Dmel\CG3702, LP05054p in Drosophila melanogaster

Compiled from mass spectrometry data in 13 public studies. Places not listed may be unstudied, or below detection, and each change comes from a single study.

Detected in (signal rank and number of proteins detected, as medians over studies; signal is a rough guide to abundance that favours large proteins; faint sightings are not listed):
- prepupa [#1400 of 6900 (1 study)]
- larva [#1400 of 5100 (2 studies, 820 to 2000)]
- midgut [#1000 of 2400 (1 study)]
- whole body [#1600 of 4300 (2 studies, 1100 to 2000)]
- male accessory gland [#1000 of 1600 (1 study)]
- testis [#2000 of 5700 (1 study)]
- head [#2100 of 5300 (3 studies, 1700 to 2700)]
- flight muscle [#1600 of 2200 (1 study)]

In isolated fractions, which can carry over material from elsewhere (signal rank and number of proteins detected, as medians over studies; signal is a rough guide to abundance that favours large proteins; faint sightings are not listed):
- L2-4 cells, membranes [#1000 of 3900 (1 study)]

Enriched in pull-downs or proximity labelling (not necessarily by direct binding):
- dSTING-MiniTurbo pull-down vs EGFP control — streptavidin pull-downs of biotinylated proteins from Drosophila S2 cells — 4.1-fold (n=6)

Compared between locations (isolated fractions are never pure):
- jump muscle vs flight muscle — Drosophila melanogaster — 2.2-fold higher (n=2)